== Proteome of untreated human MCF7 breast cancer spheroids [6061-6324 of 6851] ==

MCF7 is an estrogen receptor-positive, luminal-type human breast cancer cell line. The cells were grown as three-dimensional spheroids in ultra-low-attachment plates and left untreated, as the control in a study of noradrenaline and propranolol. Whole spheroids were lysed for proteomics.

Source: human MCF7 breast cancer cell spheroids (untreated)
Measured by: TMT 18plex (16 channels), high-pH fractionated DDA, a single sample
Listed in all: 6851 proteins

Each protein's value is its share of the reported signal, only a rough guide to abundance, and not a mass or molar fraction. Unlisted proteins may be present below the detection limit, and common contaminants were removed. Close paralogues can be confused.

gene,abundance (ppm)
STX10,3.3
MCC,3.3
FERRY3,3.3
SSBP4,3.3
PIKFYVE,3.3
NTHL1,3.3
NAGPA,3.3
TDP2,3.3
PPM1L,3.3
CPTP,3.3
MELK,3.3
PMS2,3.3
SLC25A21,3.3
SFXN5,3.3
BLOC1S5,3.3
NFKBIL1,3.3
USF2,3.3
BLM,3.2
PPP1R9A,3.2
NKIRAS2,3.2
LAPTM4B,3.2
TMEM70,3.2
PPP6R2,3.2
KAT2A,3.2
PHACTR2,3.2
CCNL2,3.2
PRR15,3.2
DPY19L1,3.2
GNAO1,3.2
DCAF4,3.2
ZYG11B,3.2
BICRA,3.2
UPF3A,3.2
VAMP4,3.1
AMOT,3.1
USP1,3.1
TAPBPL,3.1
CD81,3.1
SZT2,3.1
CADPS2,3.1
HEMK2,3.1
EEIG2,3.1
OFD1,3.1
SMPD2,3.1
TFAP2D,3.1
CNKSR1,3.1
ABCC5,3.1
SYNC,3.1
RELB,3.1
ZFC3H1,3.1
MGRN1,3.1
UXS1,3.1
EXT1,3.1
PVR,3.1
SCAP,3.1
CRYBG3,3.1
DOT1L,3.1
R3HCC1L,3.1
MAGI3,3
GNA14,3
RBIS,3
PARP10,3
FHIP2B,3
CSRP2,3
RRN3,3
COQ8B,3
SLC66A2,3
SH3BP1,3
ARRB2,3
CYP2S1,3
FBXW11,3
ARHGEF40,3
LRP6,3
ICOSLG,3
SURF2,3
CEP192,3
RAVER2,3
SNX11,3
CTH,3
RBL2,3
ZFHX3,3
UBE2S,3
FBXL4,3
NME6,3
POLR2M,3
CUL9,3
MARF1,3
NUBPL,3
ATP11B,3
GRPEL2,3
ATP6V1F,2.9
ZNF593,2.9
APOBEC3F,2.9
DDX28,2.9
SMCR8,2.9
RBBP8,2.9
ERCC1,2.9
CCDC97,2.9
CASP4,2.9
DNA2,2.9
LSM10,2.9
KHDRBS3,2.9
TNKS,2.9
MANEA,2.9
NRGN,2.9
PKD2,2.9
LSM1,2.9
PPP2R5B,2.9
SCML2,2.9
MAPKAP1,2.9
TGFBR2,2.9
FBXO5,2.9
TUBB2B,2.9
TRMT61B,2.9
HGSNAT,2.9
ORC1,2.9
ZNF410,2.9
FAM185A,2.9
ZNF808,2.9
CNOT6L,2.9
TRAPPC6B,2.9
TYW5,2.9
INPP5F,2.8
PLEKHH3,2.8
KCNMA1,2.8
GATC,2.8
POLR3E,2.8
TRAM2,2.8
ABRACL,2.8
LRP10,2.8
ARK2N,2.8
RASA4B,2.8
RPS6KC1,2.8
PCDH7,2.8
MTSS2,2.8
PRR11,2.8
REV3L,2.8
CCNDBP1,2.8
DCAF11,2.8
CEP120,2.8
KATNB1,2.8
HJURP,2.8
MAST3,2.8
CDC45,2.8
DDX11L8,2.8
SH3BP2,2.8
OGDHL,2.8
NEK6,2.8
CHML,2.8
PTPRE,2.7
ZNF654,2.7
CISD3,2.7
CCDC85B,2.7
TNS2,2.7
DYM,2.7
RNF170,2.7
SH3BP5L,2.7
PSD3,2.7
SH3D19,2.7
MRPS17,2.7
OLFM1,2.7
KXD1,2.7
CENPH,2.7
CCHCR1,2.7
IFT172,2.7
SH3RF1,2.7
EFR3A,2.7
ENTPD4,2.7
SAPCD2,2.7
PJA2,2.7
RAP2A,2.7
PTPRS,2.7
WHAMM,2.6
JADE1,2.6
SEC22A,2.6
ZNHIT6,2.6
APEX2,2.6
IFT88,2.6
EPHB2,2.6
ANKRD35,2.6
UBN1,2.6
GZF1,2.6
CTAGE1,2.6
PKNOX1,2.6
SHROOM3,2.6
TEP1,2.6
CREB1,2.6
SNAPC4,2.6
MAFG,2.6
DCP1A,2.6
EVI5L,2.6
SESTD1,2.6
LYSMD1,2.6
STIM2,2.6
LMBRD1,2.6
LIG4,2.6
GNA12,2.6
SUPT7L,2.6
TRUB2,2.6
DEGS1,2.6
FIGNL1,2.6
DTNBP1,2.6
TECPR1,2.6
GRB10,2.6
DYNC2I1,2.6
VPS37A,2.6
LPIN1,2.5
ZDHHC21,2.5
NUDT6,2.5
MIS12,2.5
CBARP,2.5
SSH2,2.5
LIN9,2.5
PAM,2.5
CNTRL,2.5
INTS8,2.5
Mgu,2.5
AP5S1,2.5
TET2,2.5
KANK1,2.5
MBTPS1,2.5
NID1,2.5
WDR35,2.5
GTF2H2,2.5
FLRT3,2.5
ICE1,2.5
RBBP8NL,2.5
RALGPS2,2.5
NFE2L1,2.5
TEFM,2.5
SETMAR,2.5
FAT4,2.5
INSR,2.5
MIB2,2.5
MED10,2.4
SPAG1,2.4
RNF19A,2.4
ERF,2.4
SEPTIN6,2.4
ABHD5,2.4
PPM1N,2.4
CNOT11,2.4
STAP2,2.4
ZSWIM8,2.4
DVL1,2.4
EIF4EBP1,2.4
CYB561A3,2.4
KCTD21,2.4
TMTC2,2.4
ESPL1,2.3
SBF2,2.3
EXTL3,2.3
PRKAR1B,2.3
MAP3K15,2.3
ALDH3B1,2.3
RPP25L,2.3
BBS2,2.3
NECTIN3,2.3
POLG2,2.3
RNF13,2.3
RELL1,2.3
RBL1,2.3
PDCD7,2.3
DNAJC17,2.3